Title: PE P-18:1_22:5

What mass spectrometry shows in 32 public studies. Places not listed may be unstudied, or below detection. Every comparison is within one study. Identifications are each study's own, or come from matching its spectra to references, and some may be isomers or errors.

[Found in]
- liver (Mus musculus)	4 studies
- blood plasma (Homo sapiens)	3 studies
- blood plasma (Mus musculus)	3 studies
- heart (Mus musculus)	2 studies
- bone marrow-derived macrophages (Mus musculus)	2 studies
- right ventricle (Ovis aries)	2 studies
- 1771 cells (Canis lupus familiaris)	1 study
- 17CM98 cells (Canis lupus familiaris)	1 study
- Abram cells (Canis lupus familiaris)	1 study
- Bliley cells (Canis lupus familiaris)	1 study
- C2 cells (Canis lupus familiaris)	1 study
- CML6M cells (Canis lupus familiaris)	1 study
- CMT12 cells (Canis lupus familiaris)	1 study
- CMT27 cells (Canis lupus familiaris)	1 study
- CTAC cells (Canis lupus familiaris)	1 study
- Cindy-HSA cells (Canis lupus familiaris)	1 study
- D17 cells (Canis lupus familiaris)	1 study
- DH82 cells (Canis lupus familiaris)	1 study
- Den-HSA cells (Canis lupus familiaris)	1 study
- Gracie cells (Canis lupus familiaris)	1 study
- HMPOS cells (Canis lupus familiaris)	1 study
- Jones cells (Canis lupus familiaris)	1 study
- Kinsey cells (Canis lupus familiaris)	1 study
- McKinley cells (Canis lupus familiaris)	1 study
- Moresco cells (Canis lupus familiaris)	1 study
- Nike cells (Canis lupus familiaris)	1 study
- OS24 cells (Canis lupus familiaris)	1 study
- OSA8 cells (Canis lupus familiaris)	1 study
- PARKS cells (Canis lupus familiaris)	1 study
- SB cells (Canis lupus familiaris)	1 study
- STSA-1 cells (Canis lupus familiaris)	1 study
- Tyler1 cells (Canis lupus familiaris)	1 study
- Tyler2 cells (Canis lupus familiaris)	1 study
- Yamane cells (Canis lupus familiaris)	1 study
- skeletal muscle (Danio rerio)	1 study
- HEK293 cells (Homo sapiens)	1 study
- dedifferentiated liposarcoma cells (Homo sapiens)	1 study
- superior frontal grey matter (Homo sapiens)	1 study
- superior frontal white matter (Homo sapiens)	1 study
- superior parietal grey matter (Homo sapiens)	1 study
- superior parietal white matter (Homo sapiens)	1 study
- A375 cells (Homo sapiens)	1 study
- U2OS cells (Homo sapiens)	1 study
- MCF-7 cells (Homo sapiens)	1 study
- T-47D cells (Homo sapiens)	1 study
- A549 cells (Homo sapiens)	1 study
- MIA PaCa-2 cells (Homo sapiens)	1 study
- HT-1080 cells (Homo sapiens)	1 study
- C2C12 cells (Mus musculus)	1 study
- adrenal gland (Mus musculus)	1 study
- brain (Mus musculus)	1 study
- ear skin (Mus musculus)	1 study
- eye (Mus musculus)	1 study
- kidney (Mus musculus)	1 study
- skeletal muscle (Mus musculus)	1 study
- small intestine (Mus musculus)	1 study
- testis (Mus musculus)	1 study
- white adipose tissue (Mus musculus)	1 study
- embryonic fibroblasts (Mus musculus)	1 study
- lung airways (Mus musculus)	1 study
- heart ventricle (Mus musculus)	1 study
- liver tumor (Mus musculus)	1 study
- spleen (Myotis lucifugus)	1 study
- spleen (Myotis lucifugus with Pseudogymnoascus destructans)	1 study
- white adipose tissue (Myotis lucifugus)	1 study

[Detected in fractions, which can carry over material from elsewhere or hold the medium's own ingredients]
- skeletal muscle, mitochondria (Homo sapiens)	1 study
- heart, mitochondria (Mus musculus)	1 study
- kidney cortex, mitochondria (Rattus norvegicus)	1 study

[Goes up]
- TLR3 ligand (24 h) vs untreated, in bone marrow-derived macrophages differentiated in culture from C57BL/6J mice: 1.5-fold (n=4)
- TLR7 ligand (24 h) vs untreated, in bone marrow-derived macrophages differentiated in culture from C57BL/6J mice: 1.5-fold (n=4)
- TLR9 ligand (24 h) vs untreated, in bone marrow-derived macrophages differentiated in culture from C57BL/6J mice: 1.7-fold (n=4)
- TLR7 ligand (48 h) vs untreated, in bone marrow-derived macrophages from C57BL/6J mice: 1.5-fold (n=4)
- Fads2 knockout vs wild type, in brain of 8-10 week old male C57BL/6J mice: 2.9-fold (n=3)
- Fads2 knockout vs wild type, in ear skin of 8-10 week old male C57BL/6J mice: 1.8-fold (n=3)
- dilated cardiomyopathy vs non-transgenic, both on standard chow, in ventricles of 26-week-old female mice: 1.6-fold (n=8)
- Fads2 knockout vs wild type, in kidney of 8-10 week old male C57BL/6J mice: 1.9-fold (n=3)
- Fads2 knockout vs wild type, in liver of 8-10 week old male C57BL/6J mice: 2-fold (n=3)
- chronic 10% CCl4 vs olive oil control, in liver of adult male mice: 2.3-fold (n=6)
- giredestrant (7 days) vs DMSO, in human MCF-7 breast cancer cells: 2.7-fold (n=4)
- giredestrant (14 days) vs DMSO, in human MCF-7 breast cancer cells: 1.6-fold (n=4)
- giredestrant (1 nM, 7 days) vs DMSO, in human MCF-7 breast cancer cells: 3.3-fold (n=4)
- palbociclib (200 nM, 7 days) vs DMSO, in human MCF-7 breast cancer cells: 2.1-fold (n=4)
- giredestrant plus palbociclib (7 days) vs DMSO, in human MCF-7 breast cancer cells: 5.8-fold (n=4)
- Fads2 knockout vs wild type, in skeletal muscle of 8-10 week old male C57BL/6J mice: 2.8-fold (n=3)
- giredestrant (1 nM, 7 days) vs DMSO, in human T-47D breast cancer cells: 1.5-fold (n=4)
- caPI3K transgene (homozygous) vs non-transgenic, females, in ventricles of approximately 20-week-old female FVB/N mice: 1.5-fold (n=12)

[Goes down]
- Fads2 knockout vs wild type, in testis of 8-10 week old male C57BL/6J mice: 4.6-fold (n=3)
- dnPI3K transgene (homozygous) vs non-transgenic, females, in ventricles of approximately 20-week-old female FVB/N mice: 1.7-fold (n=11)
- dnPI3K transgene (homozygous) vs non-transgenic, males, in ventricles of approximately 20-week-old male FVB/N mice: 1.5-fold (n=7)
- dnPI3K transgene (heterozygous) vs non-transgenic, males, in ventricles of approximately 20-week-old male FVB/N mice: 1.5-fold (n=10)